PF3D7_1347100 (DNA topoisomerase) in Plasmodium falciparum

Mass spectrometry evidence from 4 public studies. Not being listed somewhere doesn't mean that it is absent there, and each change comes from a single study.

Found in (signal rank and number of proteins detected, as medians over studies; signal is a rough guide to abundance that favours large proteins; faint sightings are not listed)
  cultured cells — rank 2600 of 3900 (2 studies, 2400 to 2700)
  gametocytes — rank 2800 of 4300 (1 study)
  asexual blood stage (Plasmodium falciparum with Homo sapiens) — rank 4100 of 5900 (1 study)

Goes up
  Plasmodium falciparum parasites in cultured human red blood cells, whole cell lysate; GID2 knockout vs wild type: 1.5x (n=5)

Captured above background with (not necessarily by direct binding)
  streptavidin pull-downs from Plasmodium falciparum PfPhIL1-BirA-GFP blood-stage parasites vs streptavidin pull-downs from Plasmodium falciparum 3D7 blood-stage parasites; PhIL1-BirA-GFP with biotin vs wild-type 3D7 with biotin: 2.5x (n=2)